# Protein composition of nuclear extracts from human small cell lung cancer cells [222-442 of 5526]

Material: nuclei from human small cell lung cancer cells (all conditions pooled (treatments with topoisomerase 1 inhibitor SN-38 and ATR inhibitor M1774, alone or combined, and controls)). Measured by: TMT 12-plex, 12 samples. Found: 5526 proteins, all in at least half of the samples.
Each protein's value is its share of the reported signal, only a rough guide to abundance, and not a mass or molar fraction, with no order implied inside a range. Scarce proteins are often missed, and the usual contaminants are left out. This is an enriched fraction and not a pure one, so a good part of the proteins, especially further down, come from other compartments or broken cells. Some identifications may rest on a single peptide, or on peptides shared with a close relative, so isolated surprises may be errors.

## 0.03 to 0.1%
Alanine--tRNA ligase, cytoplasmic (AARS1): usual location: cytoplasm and nucleus; ATP-binding cassette sub-family F member 1 (ABCF1): usual location: cytoplasm and nucleus; Complex I assembly factor ACAD9, mitochondrial (ACAD9): usual location: mitochondrion; Very long-chain specific acyl-CoA dehydrogenase, mitochondrial (ACADVL): usual location: mitochondrion; Acetyl-CoA acetyltransferase, mitochondrial (ACAT1): usual location: mitochondrion; ATP-citrate synthase (ACLY): usual location: cytoplasm and cytosol; Actin, gamma-enteric smooth muscle (ACTG2): usual location: cytoplasm and cytoskeleton; Actin-like protein 6A (ACTL6A): usual location: nucleus; Mitochondrial inner membrane m-AAA protease component AFG3L2 (AFG3L2): usual location: mitochondrion; Protein ELYS (AHCTF1): usual location: cytoplasm and nucleus; THO complex subunit 4 (ALYREF): usual location: nucleus and cytoplasm; AP-2 complex subunit beta (AP2B1): usual location: cell membrane and membrane; DNA repair nuclease/redox regulator APEX1 (APEX1): usual location: nucleus and nucleolus; Apoptosis inhibitor 5 (API5): usual location: nucleus and cytoplasm; ADP-ribosylation factor 3 (ARF3): usual location: Golgi and cytoplasm; Sarcoplasmic/endoplasmic reticulum calcium ATPase 3 (ATP2A3): usual location: nucleus and endoplasmic reticulum; ATP synthase F(1) complex subunit delta, mitochondrial (ATP5F1D): usual location: mitochondrion; ATP synthase peripheral stalk subunit d, mitochondrial (ATP5PD): usual location: mitochondrion; Transcriptional regulator ATRX (ATRX): usual location: nucleus and chromosome; Brain acid soluble protein 1 (BASP1): usual location: cell membrane and cell projection; Bromodomain adjacent to zinc finger domain protein 2A (BAZ2A): usual location: nucleus and nucleolus; Bromodomain-containing protein 4 (BRD4): usual location: nucleus and chromosome; Calmodulin-3 (CALM3): usual location: cytoplasm and cytoskeleton; Calnexin (CANX): usual location: endoplasmic reticulum and mitochondrion.
Cell division cycle and apoptosis regulator protein 1 (CCAR1): usual location: cytoplasm and perinuclear region; Cell cycle and apoptosis regulator protein 2 (CCAR2): usual location: nucleus and cytoplasm; T-complex protein 1 subunit epsilon (CCT5): usual location: cytoplasm and cytoskeleton; T-complex protein 1 subunit zeta (CCT6A): usual location: cytoplasm; T-complex protein 1 subunit theta (CCT8): usual location: cytoplasm and cytoskeleton; Chromodomain-helicase-DNA-binding protein 7 (CHD7): usual location: nucleus and nucleolus; Cold-inducible RNA-binding protein (CIRBP): usual location: nucleus and nucleoplasm; Chloride intracellular channel protein 1 (CLIC1): usual location: nucleus and cytoplasm; N-acylneuraminate cytidylyltransferase (CMAS): usual location: nucleus; Cytochrome c oxidase subunit 5A, mitochondrial (COX5A): usual location: mitochondrion; Cleavage and polyadenylation specificity factor subunit 6 (CPSF6): usual location: nucleus and nucleoplasm; Crooked neck-like protein 1 (CRNKL1): usual location: nucleus; Citrate synthase, mitochondrial (CS): usual location: mitochondrion; Exportin-2 (CSE1L): usual location: cytoplasm and nucleus; Drebrin (DBN1): usual location: cytoplasm and cell projection; Serine/threonine-protein kinase DCLK1 (DCLK1); DNA damage-binding protein 1 (DDB1): usual location: cytoplasm and nucleus; ATP-dependent RNA helicase DDX1 (DDX1): usual location: nucleus and cytoplasm; Probable ATP-dependent RNA helicase DDX23 (DDX23): usual location: nucleus and chromosome; ATP-dependent RNA helicase DDX3X (DDX3X): usual location: cell membrane and nucleus; Probable ATP-dependent RNA helicase DDX46 (DDX46): usual location: nucleus and cajal body; Protein DEK (DEK): usual location: nucleus; Death-inducer obliterator 1 (DIDO1): usual location: cytoplasm and nucleus; H/ACA ribonucleoprotein complex subunit DKC1 (DKC1): usual location: nucleus and nucleolus.
Dihydrolipoyl dehydrogenase, mitochondrial (DLD): usual location: mitochondrion and nucleus; DnaJ homolog subfamily C member 9 (DNAJC9): usual location: nucleus and cytoplasm; Zinc finger protein ubi-d4 (DPF2): usual location: nucleus and cytoplasm; Dihydropyrimidinase-related protein 5 (DPYSL5): usual location: cytoplasm; Enoyl-CoA hydratase, mitochondrial (ECHS1): usual location: mitochondrion; Elongation factor 1-gamma (EEF1G); Eukaryotic translation initiation factor 5A-1 (EIF5A): usual location: cytoplasm and nucleus; Gamma-enolase (ENO2): usual location: cytoplasm and cell membrane; Epithelial cell adhesion molecule (EPCAM): usual location: lateral cell membrane and cell junction; Enhancer of rudimentary homolog (ERH): usual location: nucleus; Endoplasmic reticulum resident protein 29 (ERP29): usual location: endoplasmic reticulum and melanosome; Fatty acid synthase (FASN): usual location: cytoplasm and melanosome; rRNA 2'-O-methyltransferase fibrillarin (FBL): usual location: nucleus and nucleolus; pre-rRNA 2'-O-ribose RNA methyltransferase FTSJ3 (FTSJ3): usual location: nucleus and nucleolus; RNA-binding protein FXR1 (FXR1): usual location: cytoplasm and cytoplasmic ribonucleoprotein granule; Neutral alpha-glucosidase AB (GANAB): usual location: endoplasmic reticulum and Golgi; Stalled ribosome sensor GCN1 (GCN1): usual location: cytoplasm; Rab GDP dissociation inhibitor beta (GDI2): usual location: cytoplasm and membrane; GMP synthase [glutamine-hydrolyzing] (GMPS): usual location: cytoplasm and cytosol; General transcription factor 3C polypeptide 1 (GTF3C1): usual location: nucleus; GTP-binding protein 4 (GTPBP4): usual location: nucleus and nucleolus; Histone H1.0 (H1-0): usual location: nucleus and chromosome; Histone H1.10 (H1-10): usual location: nucleus and chromosome; Histone H1.2 (H1-2): usual location: nucleus and chromosome.
Histone H1.4 (H1-4): usual location: nucleus and chromosome; Histone H2A type 3 (H2AC25): usual location: nucleus and chromosome; Histone H2B type 1-D (H2BC5): usual location: nucleus and chromosome; Histone H3.3 (H3-3A): usual location: nucleus and chromosome; Histone H3-7 (H3-7): usual location: nucleus and chromosome; Hydroxyacyl-coenzyme A dehydrogenase, mitochondrial (HADH): usual location: mitochondrion; Trifunctional enzyme subunit alpha, mitochondrial (HADHA): usual location: mitochondrion; Host cell factor 1 (HCFC1): usual location: cytoplasm and nucleus; Hepatoma-derived growth factor (HDGF): usual location: nucleus and cytoplasm; Heterogeneous nuclear ribonucleoprotein A0 (HNRNPA0): usual location: nucleus; Heterogeneous nuclear ribonucleoprotein A/B (HNRNPAB): usual location: nucleus and cytoplasm; Heterogeneous nuclear ribonucleoprotein U-like protein 1 (HNRNPUL1): usual location: nucleus; Heat shock 70 kDa protein 4 (HSPA4): usual location: cytoplasm; Heat shock protein 105 kDa (HSPH1): usual location: cytoplasm; MICOS complex subunit MIC60 (IMMT): usual location: mitochondrion; Alpha-internexin (INA); Phosphatidylinositol 3,4,5-trisphosphate 5-phosphatase 2 (INPPL1): usual location: cytoplasm and cytosol; Lysine-specific histone demethylase 1A (KDM1A): usual location: nucleus and chromosome; KH domain-containing, RNA-binding, signal transduction-associated protein 1 (KHDRBS1): usual location: nucleus and cytoplasm; Kinesin-like protein KIF1A (KIF1A): usual location: cytoplasm and cytoskeleton; Chromosome-associated kinesin KIF4A (KIF4A): usual location: nucleus and cytoplasm; Kinesin heavy chain isoform 5C (KIF5C): usual location: cytoplasm and cytoskeleton; Kinesin light chain 1 (KLC1): usual location: cell projection and growth cone; Keratin, type I cytoskeletal 19 (KRT19).
L-lactate dehydrogenase A chain (LDHA): usual location: cytoplasm; L-lactate dehydrogenase B chain (LDHB): usual location: cytoplasm and mitochondrion; Prelamin-A/C (LMNA): usual location: nucleus and nucleoplasm; Putative RNA-binding protein Luc7-like 2 (LUC7L2): usual location: nucleus and nucleoplasm; Microtubule-actin cross-linking factor 1, isoforms 1/2/3/4/5 (MACF1): usual location: cytoplasm and cytoskeleton; Mesencephalic astrocyte-derived neurotrophic factor (MANF): usual location: secreted and endoplasmic reticulum; Microtubule-associated protein 2 (MAP2): usual location: cytoplasm and cytoskeleton; Microtubule-associated protein 4 (MAP4): usual location: cytoplasm and cytoskeleton; DNA replication licensing factor MCM5 (MCM5): usual location: nucleus and chromosome; Mediator of DNA damage checkpoint protein 1 (MDC1): usual location: nucleus and chromosome; Double-strand break repair protein MRE11 (MRE11): usual location: nucleus and chromosome; C-1-tetrahydrofolate synthase, cytoplasmic (MTHFD1): usual location: cytoplasm; Exosome RNA helicase MTR4 (MTREX): usual location: nucleus and nucleoplasm; Myelin expression factor 2 (MYEF2): usual location: nucleus; Myosin regulatory light chain 12B (MYL12B); N-alpha-acetyltransferase 15, NatA auxiliary subunit (NAA15): usual location: cytoplasm and nucleus; RNA cytidine acetyltransferase (NAT10): usual location: nucleus and nucleolus; Condensin complex subunit 1 (NCAPD2): usual location: nucleus and cytoplasm; Condensin complex subunit 3 (NCAPG): usual location: nucleus and cytoplasm; Nipped-B-like protein (NIPBL): usual location: nucleus and chromosome; Nucleolar and coiled-body phosphoprotein 1 (NOLC1): usual location: nucleus and nucleolus; Nuclear ubiquitous casein and cyclin-dependent kinase substrate 1 (NUCKS1): usual location: nucleus and chromosome; Nuclear pore complex protein Nup107 (NUP107): usual location: nucleus and nuclear pore complex; Nuclear pore complex protein Nup133 (NUP133): usual location: nucleus and nuclear pore complex.
Nuclear pore complex protein Nup155 (NUP155): usual location: nucleus and nuclear pore complex; Nuclear pore complex protein Nup160 (NUP160): usual location: nucleus and nuclear pore complex; Nuclear pore complex protein Nup93 (NUP93): usual location: nucleus and nuclear pore complex; Nuclear pore complex protein Nup98-Nup96 (NUP98): usual location: nucleus and nuclear pore complex; Ornithine aminotransferase, mitochondrial (OAT): usual location: mitochondrion; Proliferation-associated protein 2G4 (PA2G4): usual location: cytoplasm and nucleus; Protein RRP5 homolog (PDCD11): usual location: nucleus and nucleolus; Sister chromatid cohesion protein PDS5 homolog A (PDS5A): usual location: nucleus; Sister chromatid cohesion protein PDS5 homolog B (PDS5B): usual location: nucleus; Pescadillo homolog (PES1): usual location: nucleus and nucleolus; ATP-dependent 6-phosphofructokinase, platelet type (PFKP): usual location: cytoplasm; Prohibitin 1 (PHB1): usual location: mitochondrion and nucleus; Prohibitin-2 (PHB2): usual location: mitochondrion and cytoplasm; PH-interacting protein (PHIP): usual location: nucleus; Pinin (PNN): usual location: nucleus and cell junction; Pogo transposable element with ZNF domain (POGZ): usual location: nucleus and chromosome; Peroxiredoxin-2 (PRDX2): usual location: cytoplasm; Glucosidase 2 subunit beta (PRKCSH): usual location: endoplasmic reticulum; Pre-mRNA-processing factor 6 (PRPF6): usual location: nucleus and nucleoplasm; Pumilio homolog 3 (PUM3): usual location: nucleus and nucleolus; Ras-related protein Rab-1B (RAB1B): usual location: cytoplasm and membrane; Ras-related protein Rab-7a (RAB7A): usual location: cytoplasmic vesicle and phagosome membrane; Double-strand-break repair protein rad21 homolog (RAD21): usual location: nucleus and chromosome; GTP-binding nuclear protein Ran (RAN): usual location: nucleus and cytoplasm.
Ran GTPase-activating protein 1 (RANGAP1): usual location: cytoplasm and nucleus; Histone-binding protein RBBP7 (RBBP7): usual location: nucleus; RNA-binding protein 25 (RBM25): usual location: nucleus and cytoplasm; RNA-binding protein 39 (RBM39): usual location: nucleus; ATP-dependent DNA helicase Q1 (RECQL): usual location: nucleus; E3 ubiquitin-protein ligase BRE1A (RNF20): usual location: nucleus; Rho-associated protein kinase 1 (ROCK1): usual location: cytoplasm and cytoskeleton; Large ribosomal subunit protein uL16 (RPL10): usual location: cytoplasm; Large ribosomal subunit protein uL1 (RPL10A): usual location: cytoplasm; Large ribosomal subunit protein eL22 (RPL22): usual location: cytoplasm; Large ribosomal subunit protein uL3 (RPL3): usual location: nucleus and nucleolus; Large ribosomal subunit protein uL18 (RPL5): usual location: cytoplasm and nucleus; Large ribosomal subunit protein uL10 (RPLP0): usual location: nucleus and cytoplasm; Small ribosomal subunit protein eS17 (RPS17): usual location: cytoplasm and nucleus; Small ribosomal subunit protein uS10 (RPS20): usual location: cytoplasm; Small ribosomal subunit protein uS3 (RPS3): usual location: cytoplasm and nucleus; Small ribosomal subunit protein eS1 (RPS3A): usual location: cytoplasm and nucleus; Small ribosomal subunit protein eS4, X isoform (RPS4X): usual location: cytoplasm and nucleus; Small ribosomal subunit protein eS7 (RPS7): usual location: cytoplasm and cytoskeleton; RRP12-like protein (RRP12): usual location: nucleus and nucleolus; RNA-splicing ligase RtcB homolog (RTCB): usual location: nucleus and cytoplasm; Scaffold attachment factor B1 (SAFB): usual location: nucleus; Scaffold attachment factor B2 (SAFB2): usual location: cytoplasm and nucleus; Histone deacetylase complex subunit SAP18 (SAP18): usual location: nucleus and cytoplasm.
U4/U6.U5 tri-snRNP-associated protein 1 (SART1): usual location: nucleus; Septin-7 (SEPTIN7): usual location: cytoplasm and chromosome; Septin-9 (SEPTIN9): usual location: cytoplasm and cytoskeleton; SERPINE1 mRNA-binding protein 1 (SERBP1): usual location: cytoplasm and nucleus; Splicing factor 3A subunit 3 (SF3A3): usual location: nucleus; Paired amphipathic helix protein Sin3a (SIN3A): usual location: nucleus and nucleolus; S-phase kinase-associated protein 1 (SKP1); ADP/ATP translocase 2 (SLC25A5): usual location: mitochondrion and membrane; SWI/SNF-related matrix-associated actin-dependent regulator of chromatin subfamily A member 1 (SMARCA1): usual location: nucleus and chromosome; SWI/SNF-related matrix-associated actin-dependent regulator of chromatin subfamily D member 1 (SMARCD1): usual location: nucleus; SWI/SNF-related matrix-associated actin-dependent regulator of chromatin subfamily E member 1 (SMARCE1): usual location: nucleus; U2 small nuclear ribonucleoprotein A' (SNRPA1): usual location: nucleus; Small nuclear ribonucleoprotein Sm D1 (SNRPD1): usual location: cytoplasm and cytosol; SNW domain-containing protein 1 (SNW1): usual location: nucleus; Spectrin beta chain, non-erythrocytic 2 (SPTBN2): usual location: cytoplasm and cytoskeleton; Serrate RNA effector molecule homolog (SRRT): usual location: nucleus and nucleoplasm; Serine/arginine-rich splicing factor 3 (SRSF3): usual location: nucleus and cytoplasm; Serine/arginine-rich splicing factor 7 (SRSF7): usual location: nucleus and cytoplasm; Serine/arginine-rich splicing factor 9 (SRSF9): usual location: nucleus; FACT complex subunit SSRP1 (SSRP1): usual location: nucleus and nucleolus; Stathmin (STMN1): usual location: cytoplasm and cytoskeleton; Serine-threonine kinase receptor-associated protein (STRAP): usual location: cytoplasm and nucleus; Activated RNA polymerase II transcriptional coactivator p15 (SUB1): usual location: nucleus; SURP and G-patch domain-containing protein 2 (SUGP2): usual location: nucleus.
Transcription elongation factor SPT6 (SUPT6H): usual location: nucleus; Nesprin-2 (SYNE2): usual location: nucleus and sarcoplasmic reticulum membrane; Transgelin-2 (TAGLN2); Transgelin-3 (TAGLN3); THO complex subunit 2 (THOC2): usual location: nucleus and cytoplasm; Transketolase (TKT); Talin-1 (TLN1): usual location: cell projection and ruffle membrane; Mitochondrial import receptor subunit TOM40 homolog (TOMM40): usual location: mitochondrion; Mitochondrial import receptor subunit TOM70 (TOMM70): usual location: mitochondrion; Translationally-controlled tumor protein (TPT1): usual location: cytoplasm; Transformer-2 protein homolog beta (TRA2B): usual location: nucleus; Heat shock protein 75 kDa, mitochondrial (TRAP1): usual location: mitochondrion; Tubulin beta chain (TUBB): usual location: cytoplasm and cytoskeleton; Splicing factor U2AF 35 kDa subunit (U2AF1): usual location: nucleus; Splicing factor U2AF 65 kDa subunit (U2AF2): usual location: nucleus; U2 snRNP-associated SURP motif-containing protein (U2SURP): usual location: nucleus; Nucleolar transcription factor 1 (UBTF): usual location: nucleus and nucleolus; Ubiquitin carboxyl-terminal hydrolase isozyme L1 (UCHL1): usual location: cytoplasm and endoplasmic reticulum; Regulator of nonsense transcripts 1 (UPF1): usual location: cytoplasm and p-body; Ubiquitin carboxyl-terminal hydrolase 14 (USP14): usual location: cytoplasm and cell membrane; Ubiquitin carboxyl-terminal hydrolase 5 (USP5): usual location: cytoplasm and stress granule; Ubiquitin carboxyl-terminal hydrolase 7 (USP7): usual location: nucleus and cytoplasm; Non-selective voltage-gated ion channel VDAC1 (VDAC1): usual location: mitochondrion and cell membrane; Exportin-1 (XPO1): usual location: cytoplasm and nucleus.
Exportin-5 (XPO5): usual location: nucleus and cytoplasm; YLP motif-containing protein 1 (YLPM1): usual location: nucleus; 14-3-3 protein beta/alpha (YWHAB): usual location: cytoplasm and melanosome; 14-3-3 protein gamma (YWHAG): usual location: cytoplasm and cytosol; 14-3-3 protein theta (YWHAQ): usual location: cytoplasm.